## Polar metabolites in mouse embryonic cerebrospinal fluid at E12.5 after maternal saline injection

Cerebrospinal fluid was drawn from the cisterna magna of mouse embryos at embryonic day 12.5, 2.5 hours after their mother received a saline injection into the abdominal cavity. These embryos are the controls for a maternal immune activation model, in which the synthetic double-stranded RNA polyI:C mimics a viral infection during pregnancy and is used to study risk factors for autism-like traits. Embryonic cerebrospinal fluid bathes the developing brain and carries signals and nutrients that support neurogenesis. Polar metabolites were measured by hydrophilic-interaction chromatography and Orbitrap mass spectrometry against a library of chemical standards.

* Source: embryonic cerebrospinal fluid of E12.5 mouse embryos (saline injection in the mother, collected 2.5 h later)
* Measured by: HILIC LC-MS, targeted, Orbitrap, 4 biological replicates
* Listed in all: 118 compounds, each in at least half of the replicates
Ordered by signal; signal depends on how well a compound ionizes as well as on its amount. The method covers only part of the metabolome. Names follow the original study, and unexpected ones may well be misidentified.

| compound | found in |
| --- | --- |
| Betaine | 4/4 |
| Creatine | 4/4 |
| Carnitine | 4/4 |
| Glyceric acid | 4/4 |
| Proline | 4/4 |
| Pantothenic acid | 4/4 |
| Glutamine | 4/4 |
| Lactic acid | 4/4 |
| Arginine | 4/4 |
| Lysine | 4/4 |
| CAR 2:0 | 4/4 |
| Citric acid | 4/4 |
| Choline | 4/4 |
| Histidine | 4/4 |
| Methionine sulfoxide | 4/4 |
| Leucine | 4/4 |
| Methionine | 4/4 |
| ADMA | 4/4 |
| Valine | 4/4 |
| Creatinine | 4/4 |
| Alanine | 4/4 |
| Tyrosine | 4/4 |
| Threonine | 4/4 |
| Tryptophan | 4/4 |
| Isoleucine | 4/4 |
| Glycerophosphocholine | 4/4 |
| Taurine | 4/4 |
| Citrulline | 4/4 |
| Malic acid | 4/4 |
| CAR 4:0 | 4/4 |
| Hypoxanthine | 4/4 |
| Phenylalanine | 4/4 |
| Nicotinamide | 4/4 |
| Phosphocholine | 4/4 |
| Pipecolic acid | 4/4 |
| Dimethylglycine | 4/4 |
| 3-Hydroxybutyric acid | 4/4 |
| cis-Aconitic acid | 4/4 |
| Cytidine | 4/4 |
| CAR 3:0 | 4/4 |
| Serine | 4/4 |
| gamma-Glutamylalanine | 4/4 |
| Ornithine | 4/4 |
| Homocitrulline | 4/4 |
| CAR 5:0 | 4/4 |
| Kynurenine | 4/4 |
| 2-Hydroxybutyric acid | 4/4 |
| Palmitic acid | 4/4 |
| Cytosine | 4/4 |
| Succinic acid | 4/4 |
| Lipoic acid | 4/4 |
| Asparagine | 4/4 |
| 3-Methyl-2-oxovaleric acid | 4/4 |
| Quinolinic acid | 4/4 |
| 3-Ureidopropionic acid | 4/4 |
| Guanidoacetic acid | 4/4 |
| 2-Hydroxyglutaric acid | 4/4 |
| Argininosuccinic acid | 4/4 |
| S-Adenosylmethionine | 4/4 |
| Glucose | 4/4 |
| Itaconic acid | 4/4 |
| Deoxycytidine | 4/4 |
| Pseudouridine | 4/4 |
| Cystine | 4/4 |
| Uracil | 4/4 |
| Guanine | 4/4 |
| Fumaric acid | 4/4 |
| Orotic acid | 4/4 |
| Pyridoxine | 4/4 |
| 2-Oxoisovaleric acid | 4/4 |
| Hydroxyproline or 5-Aminolevulinic acid | 4/4 |
| 2-Aminoadipic acid | 4/4 |
| Biotin | 4/4 |
| 2-Oxoglutaric acid | 4/4 |
| Uric acid | 4/4 |
| Inosine | 4/4 |
| Glycerol 3-phosphate | 4/4 |
| Glycine | 4/4 |
| Phosphoethanolamine | 4/4 |
| N-alpha-Acetyllysine | 4/4 |
| Glutamic acid | 4/4 |
| Ascorbic acid | 4/4 |
| Kynurenic acid | 4/4 |
| N-Acetylaspartic acid | 4/4 |
| Uridine | 4/4 |
| N-Acetylglutamic acid | 4/4 |
| Thymidine | 4/4 |
| Adenine | 4/4 |
| N-Acetylphenylalanine | 4/4 |
| 4-Aminobenzoic acid | 4/4 |
| Allantoin | 4/4 |
| Phosphocreatine | 4/4 |
| Sorbitol | 4/4 |
| N-Formylmethionine | 4/4 |
| Carnosine | 4/4 |
| S-Adenosylhomocysteine | 4/4 |
| Ureidosuccinic acid | 4/4 |
| Glutathione disulfide | 4/4 |
| Aspartic acid | 4/4 |
| Indolelactic acid | 4/4 |
| Indole-3-acetic acid | 4/4 |
| Anserine | 4/4 |
| Saccharopine | 4/4 |
| AMP | 4/4 |
| 5-Methyltetrahydrofolic acid | 4/4 |
| Xanthosine | 4/4 |
| 3-Phosphoglyceric acid | 4/4 |
| Xanthine | 4/4 |
| Glucose 6-phosphate | 4/4 |
| N-Acetylmethionine | 4/4 |
| Phosphoenolpyruvic acid | 4/4 |
| Fructose 6-phosphate or Glucose 1-phosphate | 4/4 |
| Fructose 1,6-bisphosphate | 4/4 |
| Cholic acid | 4/4 |
| UMP | 3/4 |
| Cystathionine | 4/4 |
| Deoxycholic acid | 4/4 |
| Chenodeoxycholic acid | 4/4 |

Betaine, creatine and carnitine lead the list, followed by glyceric acid, proline, pantothenic acid and glutamine, so small osmolytes, amino acids and energy-related metabolites stand out in this fluid. Signal in this method also depends on how well each compound ionizes, so a low rank does not mean a metabolite is scarce; glucose, for example, ranks low despite being a major fuel in cerebrospinal fluid.